## Mediator of RNA polymerase II transcription subunit 19 (Med19) in Mus musculus [Q8C1S0]

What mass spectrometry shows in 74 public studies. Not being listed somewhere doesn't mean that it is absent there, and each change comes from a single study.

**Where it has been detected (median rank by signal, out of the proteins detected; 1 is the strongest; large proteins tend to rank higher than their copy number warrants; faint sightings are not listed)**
CGR8 cells | rank 2100 of 6000 (1 study)
pancreatic cancer organoids | rank 2000 of 5100 (1 study)
glomerulus | rank 3200 of 7400 (2 studies, 1900 to 4500)
mIMCD-3 cells | rank 2700 of 5100 (2 studies, 2600 to 2800)
CD8+ T cells | rank 3500 of 7400 (4 studies, 2400 to 4200)
Pfa1 cells | rank 2800 of 4100 (1 study)
small cell lung cancer cells | rank 3300 of 5700 (1 study)
CLU177 cells | rank 2800 of 4100 (1 study)
embryonic stem cells | rank 3600 of 6400 (8 studies, middle half 3400 to 3900)
hepatoma cells | rank 4200 of 8600 (1 study)
pluripotent stem cells | rank 4000 of 7000 (1 study)
colon epithelial cells | rank 3300 of 4700 (1 study)
Hoxb8 progenitor cells | rank 3300 of 4800 (1 study)
head | rank 3700 of 5800 (1 study)
pancreatic cancer cells | rank 4100 of 7100 (1 study)
Ba/F3 cells | rank 3400 of 4900 (1 study)
anterior presomitic mesoderm | rank 4200 of 7500 (1 study)
immortalized bone marrow-derived macrophages | rank 3900 of 6300 (1 study)
microglia | rank 4100 of 7000 (1 study)
somites | rank 4200 of 7500 (1 study)
retina | rank 3700 of 5800 (3 studies, 1200 to 4100)
γδT17 cells | rank 3900 of 6100 (1 study)
lung adenocarcinoma cells | rank 3700 of 5500 (1 study)
CD4+ T cells | rank 4000 of 6100 (3 studies, 3700 to 4300)
posterior presomitic mesoderm | rank 4400 of 7400 (1 study)
muscle stem cells | rank 4300 of 6900 (1 study)
B cells | rank 4400 of 7200 (2 studies, 4300 to 4600)
RAW264.7 cells | rank 4200 of 6200 (1 study)
embryonic fibroblasts | rank 4300 of 6700 (8 studies, middle half 2800 to 5400)
cerebellum | rank 4100 of 6000 (1 study)
T cells | rank 4600 of 7400 (1 study)
thymus | rank 4800 of 7900 (2 studies, 4500 to 5000)
BV-2 cells | rank 4900 of 8100 (1 study)
testis | rank 5400 of 8900 (2 studies, 3300 to 7400)
Hepa 1-6 cells | rank 5300 of 7800 (1 study)
spleen | rank 5600 of 8300 (3 studies, 3200 to 5600)
IMG microglial cells | rank 5700 of 8100 (1 study)

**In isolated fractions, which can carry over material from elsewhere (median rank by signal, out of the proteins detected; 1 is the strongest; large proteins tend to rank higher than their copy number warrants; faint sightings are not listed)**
embryonic stem cells, nucleus | rank 1300 of 6700 (1 study)
embryonic stem cells, chromatin | rank 2300 of 7900 (1 study)

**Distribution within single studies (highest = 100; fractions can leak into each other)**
fractions of neural stem cells: nucleus 100, whole 42, cytosol 31

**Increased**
2i + LIF medium vs serum + LIF medium [chromatin purified by SPACE from 46C mouse embryonic stem cells]: 1.5x (n=2)
Pam3CSK4 priming then transfected Kdo2-lipid A vs untreated [immortalized bone-marrow-derived macrophages from mice]: quantified only in Primed + Kdo2 (n=3)
LPS (24 h) vs untreated, in MARCKS knockout cells [immortalized mouse macrophages with CRISPR MARCKS knockout]: quantified only in KO LPS 24 h (n=3)
wild-type Citrobacter rodentium infection vs uninfected [intestinal epithelial cells isolated from the colon of mice]: 1.6x (n=2)
IL-4 vs untreated [cultured primary mouse mast cells]: quantified only in IL-4 (n=4)
IgE and IL-33 vs untreated [cultured primary mouse mast cells]: quantified only in IgE + IL-33 (n=4)
IL-4 and IL-33 vs untreated [cultured primary mouse mast cells]: quantified only in IL-4 + IL-33 (n=4)
IgE, IL-4 and IL-33 vs untreated [cultured primary mouse mast cells]: quantified only in IgE + IL-4 + IL-33 (n=4)

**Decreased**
TLR9 ligand added vs none, in wild-type B cells stimulated with anti-IgM and anti-CD40 [splenic CD23+ B cells from mice, purified and stimulated in vitro]: 1.4x (n=4)
TLR9 ligand added vs none, in Rock1 knockout B cells stimulated with anti-IgM and anti-CD40 [splenic CD23+ B cells from mice, purified and stimulated in vitro]: 1.3x (n=4)
48 h vs 0 h [mouse embryonic stem cell-derived gastruloids]: quantified only in 0 h (n=3)
valinomycin vs vehicle [mouse NIH-3T3 fibroblasts]: 2x (n=3)
24 h 2D culture of primary hepatocytes vs whole liver [primary hepatocytes isolated from liver of adult male C57BL/6NTac mice and 2D-cultured vs liver of adult male C57BL/6NTac mice]: 6.1x (n=8)
zygotene vs leptotene spermatocytes [sorted male germ cells from mouse testis]: 1.7x (n=3)
early diplotene vs late pachytene spermatocytes [sorted male germ cells from mouse testis]: 8.6x (n=3)
4 weeks vs 1 week of age [spleen of C57BL/6J mice]: 1.5x (n=10)

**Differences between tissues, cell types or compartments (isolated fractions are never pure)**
nucleus vs whole cell input [mouse neural stem cells]: 2.2x higher (n=4)
nucleus vs cytosol [mouse neural stem cells]: 2.6x higher (n=4)

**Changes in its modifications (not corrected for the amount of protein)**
S226 phosphorylation (Q8C1S0): chronic insulin vs untreated, both insulin-stimulated [mouse 3T3-L1 adipocytes differentiated in culture]: 1.8x higher (n=4)
S226 phosphorylation (Q8C1S0): EPO vs untreated, wild-type JAK2 [mouse Ba/F3 pro-B cells expressing JAK2]: 2.9x higher (n=4)
T192 phosphorylation (Q8C1S0): antimycin A vs untreated, both unstimulated [mouse 3T3-L1 adipocytes differentiated in culture]: 3.5x higher (n=4)
T192 phosphorylation (Q8C1S0): EPO vs untreated, wild-type JAK2 [mouse Ba/F3 pro-B cells expressing JAK2]: 1.8x higher (n=4)